== CELE_R04F11.5 Mitochondrial import inner membrane translocase subunit Tim29 in Caenorhabditis elegans ==

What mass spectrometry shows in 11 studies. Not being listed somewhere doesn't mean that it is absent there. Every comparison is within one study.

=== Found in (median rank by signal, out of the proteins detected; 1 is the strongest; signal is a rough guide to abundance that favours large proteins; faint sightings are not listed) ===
• whole body	no. 2400 of 5100 (4 studies, 1800 to 3100)
• whole animal	no. 2600 of 5500 (2 studies, 2100 to 3100)
• whole organism	no. 2400 of 4500 (3 studies, 2100 to 3000)

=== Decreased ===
• UV-B (60 mJ/cm2, 6 h) vs mock treatment, in whole L1 larvae of Caenorhabditis elegans (wild type N2): 1.9× (n=5)
• UV-B (60 mJ/cm2, 6 h) vs mock treatment, in whole L1 larvae of Caenorhabditis elegans lin-52(n771) mutants: 1.7× (n=5)
• day 6 vs day 0, wild type, in insoluble protein aggregates from Caenorhabditis elegans: 2.6× (n=3)
• day 15 vs day 1 of adulthood, wild type, in whole adult C. elegans worms: 1.8× (n=4)
• adult day 12 vs adult day 2, both control RNAi, in whole adult Caenorhabditis elegans worms fed E. coli HT115: 1.7× (n=5)